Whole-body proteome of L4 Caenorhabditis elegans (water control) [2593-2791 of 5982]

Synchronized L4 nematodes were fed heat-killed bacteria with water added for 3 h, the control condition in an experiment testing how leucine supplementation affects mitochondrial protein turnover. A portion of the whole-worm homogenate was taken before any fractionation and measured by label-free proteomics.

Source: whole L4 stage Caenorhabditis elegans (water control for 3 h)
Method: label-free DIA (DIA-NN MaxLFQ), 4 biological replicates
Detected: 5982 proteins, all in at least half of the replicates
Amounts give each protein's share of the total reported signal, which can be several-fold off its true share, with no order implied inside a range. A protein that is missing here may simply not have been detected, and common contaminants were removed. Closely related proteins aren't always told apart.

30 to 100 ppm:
gene_or_accession,name
adr-2,Double-stranded RNA-specific adenosine deaminase adr-2
B0272.4,Uncharacterized protein B0272.4
B0286.4a,NOT2_3_5 domain-containing protein
B0336.11a,Major sperm protein
B0336.3a,C3H1-type domain-containing protein
C01B10.8,Methyltranfer_dom domain-containing protein
C05D9.3,Uncharacterized integrin beta-like protein C05D9.3
C06A8.3,DUF148 domain-containing protein
C17B7.11,F-box domain-containing protein
C17H12.8,CUB_2 domain-containing protein
C18H9.6,Uncharacterized protein C18H9.6
C23G10.8,NADAR domain-containing protein
C26B9.5,
C26C6.1a,HMG box domain-containing protein
C26F1.3,Uncharacterized protein C26F1.3
C29F3.7a,CUB_2 domain-containing protein
C32F10.1a,Oxysterol-binding protein
C36B1.5,SFM domain-containing protein
C36E6.1b,
C37H5.13a,
C38C6.2a,Aamy domain-containing protein
C44E4.5,NudC domain-containing protein 1
C45B2.5,Gln-synt_C domain-containing protein
C46G7.4n,ZM domain-containing protein
C47A10.1,
C47E8.4,Protein FAM50 homolog
C50B6.4,Col_cuticle_N domain-containing protein
C54E4.2a,Thyroglobulin type-1 domain-containing protein
cdgs-1,Phosphatidate cytidylyltransferase
clec-180,C-type lectin domain-containing protein 180
clk-1,"NADPH-dependent 3-demethoxyubiquinone 3-hydroxylase, mitochondrial"
cmtr-1,Cap-specific mRNA (nucleoside-2'-O-)-methyltransferase 1
cogc-6,Conserved oligomeric Golgi complex subunit 6
csn-1,COP9 signalosome complex subunit 1
csn-2,COP9 signalosome complex subunit 2
cutc-1,Copper homeostasis protein cutC homolog
cyp-13A2,Putative cytochrome P450 CYP13A2
czw-1,Centromere/kinetochore protein zw10 homolog
D1005.2,UTP--glucose-1-phosphate uridylyltransferase
D1054.9c,
D1086.3,DUF19 domain-containing protein
DC2.5a,
disl-2,DIS3-like exonuclease 2
E01G4.1a,Rab-GAP TBC domain-containing protein
exos-1,Exosome complex component CSL4 homolog
F09E5.11,
F10D2.11,Glucuronosyltransferase
F11A3.2a,
F19F10.9,
F25H2.1,
F25H5.1c,
F26F4.12,Ankyrin_rpt-contain_dom domain-containing protein
F28C6.3,Cleavage stimulation factor 50 kDa subunit
F32E10.1,NUC153 domain-containing protein
F35E12.6,CUB_2 domain-containing protein
F36A2.9a,Lipase_GDSL domain-containing protein
F38B6.4,Phosphoribosylglycinamide formyltransferase
F40E10.5,
F40F8.11a,NADAR domain-containing protein
F42H10.6,Putative esterase F42H10.6
F45F2.9,5'-deoxynucleotidase HDDC2
F46E10.1a,long-chain-fatty-acid-CoA ligase
F49C12.9,UBA domain-containing protein
F52C12.2,18S rRNA aminocarboxypropyltransferase
F52E4.5,
F53H1.1a,RNA helicase
F54C9.3,
F55B12.4,
F56C9.10a,
F56D2.3a,
F56H1.7,
F57B1.3,Col_cuticle_N domain-containing protein
F57B10.7,Trehalase
F58F6.4,AAA domain-containing protein
F58G6.1,
F58H7.2,Amidase domain-containing protein
F59D12.2,
fat-3,Delta(6)-fatty-acid desaturase fat-3
fcp-1,RNA polymerase II subunit A C-terminal domain phosphatase
flad-1,Probable FAD synthase
gbf-1,Golgi-specific brefeldin A-resistance guanine nucleotide exchange factor 1 homolog
glh-3,ATP-dependent RNA helicase glh-3
gsto-1,Glutathione transferase omega-1
H05C05.1c,
H16O14.1c,
H23N18.3,Glucuronosyltransferase
H27A22.1a,Glutaminyl-peptide cyclotransferase
H32C10.2a,
hipr-1,Huntington interacting protein related 1
hmg-4,FACT complex subunit SSRP1-A
hum-6,Unconventional myosin heavy chain 6
ifet-1,Translational repressor ifet-1
igdb-2,Ig-like and fibronectin type-III domain-containing protein 2
irg-1,Protein irg-1
isy-1,Protein isy-1
K02B12.7,Arf-GAP domain-containing protein
K08B4.3,Glucuronosyltransferase
K10D11.1,CUB_2 domain-containing protein
K10D2.3,4Fe-4S ferredoxin-type domain-containing protein
K10D3.4,
K10D6.2a,
lect-2,Leukocyte cell-derived chemotaxin-2 homolog
lin-61,Protein lin-61
lipl-5,Lipase lipl-5
LLC1.2a,
lon-3,Cuticle collagen lon-3
lst-4,Sorting nexin lst-4
M03C11.7,
M195.1,Col_cuticle_N domain-containing protein
madd-3,Probable dual specificity protein kinase madd-3
miro-1,Mitochondrial Rho GTPase 1
mon-2,Monensin-resistant homolog 2
mrpl-19,Large ribosomal subunit protein bL19m
mrpl-32,Large ribosomal subunit protein bL32m
nasp-1,Protein NASP homolog 1
ndx-9,NAD-capped RNA hydrolase ndx-9
npp-14,Nuclear pore complex protein 14
npp-24,Protein npp-24
npp-5,Nuclear pore complex protein 5
nprt-1,Nicotinate phosphoribosyltransferase
nuc-1,Deoxyribonuclease-2
odr-4,Odorant response abnormal protein 4
pafo-1,RNA polymerase II-associated factor 1 homolog
paqr-1,Progestin and adipoQ receptor-like protein 1
pcp-1,Putative serine protease pcp-1
pde-4,"Probable 3',5'-cyclic-AMP phosphodiesterase pde-4"
prx-12,Peroxisome assembly protein 12
psd-1,"Phosphatidylserine decarboxylase proenzyme, mitochondrial"
ptps-1,Putative 6-pyruvoyl tetrahydrobiopterin synthase
R05H10.2,
R06C1.1,Histone deacetylase
R06C1.2,
R07E4.3,Cytochrome b-c1 complex subunit 8
R144.12,Uncharacterized protein R144.12
rfp-1,E3 ubiquitin-protein ligase bre-1
ric-8,Chaperone ric-8
riok-2,Serine/threonine-protein kinase RIO2
rnr-2,Ribonucleoside-diphosphate reductase small chain
rsp-7,"Probable splicing factor, arginine/serine-rich 7"
sahd-1,Deoxynucleoside triphosphate triphosphohydrolase sahd-1
sel-2,Putative neurobeachin homolog
set-26,Histone-lysine N-methyltransferase set-26
skat-1,Probable amino acid transporter skat-1
spcs-1,Signal peptidase complex subunit 1
sqt-3,Cuticle collagen 1
swsn-4,SWI/SNF chromatin remodeling complex core catalytic subunit swsn-4
T03F6.3,Glucosamine-6-phosphate deaminase
T05G5.5,Uncharacterized protein T05G5.5
T06A1.5,Glycosyltransferase family 92 protein
T19H12.1a,Glucuronosyltransferase
T19H12.9,Glucuronosyltransferase
T20F7.6,
T22E7.1a,LRRCT domain-containing protein
T22H9.1a,rRNA biogenesis protein RRP36
T24C12.3,PfkB domain-containing protein
T27A10.3a,
tap-1,TGF-beta-activated kinase 1 and MAP3K7-binding protein 1
tns-1,Tensin homolog
uba-2,SUMO-activating enzyme subunit uba-2
ufbp-1,DDRGK domain-containing protein 1
ufd-3,Ubiquitin fusion degradation protein 3 homolog
ugt-60,Putative UDP-glucuronosyltransferase ugt-60
unc-64,Syntaxin-1A homolog
vps-28,Vacuolar protein sorting-associated protein 28 homolog
W06E11.2,
W07A8.3a,J domain-containing protein
W10G11.19,
Y111B2A.17,Elongator complex protein 2
Y17G7B.12,RNA exonuclease 4
Y23H5A.5c,
Y25C1A.7a,Protein YIPF
Y37A1C.1c,
Y37D8A.23a,
Y37E11AL.7a,Methionine aminopeptidase
Y38C1AA.3a,Isochorismatase domain-containing protein
Y38E10A.24,
Y39E4B.3a,CX domain-containing protein
Y40D12A.2,Carboxypeptidase
Y40G12A.1,Ubiquitin carboxyl-terminal hydrolase
Y45F10D.4,NifU_N domain-containing protein
Y48A6B.9,"Enoyl-[acyl-carrier-protein] reductase, mitochondrial"
Y48B6A.13,Diphosphomevalonate decarboxylase
Y48C3A.10,
Y53F4B.14a,
Y55F3AM.3a,
Y57G11C.4,t-SNARE coiled-coil homology domain-containing protein
Y60A3A.7,Hydrolase_4 domain-containing protein
Y65B4A.1,
Y65B4A.3,
Y71F9AL.12a,
Y71H2B.2,Phosphorylated adapter RNA export protein
Y73B6BL.18a,
Y73B6BL.32,U6 snRNA-associated Sm-like protein LSm8
Y87G2A.9,UBC core domain-containing protein
Y95B8A.8,DZF domain-containing protein
ZK1128.7,SHSP domain-containing protein
ZK783.1a,
ZK822.2,DUF148 domain-containing protein
ZK858.7,tRNA (adenine(58)-N(1))-methyltransferase non-catalytic subunit TRM6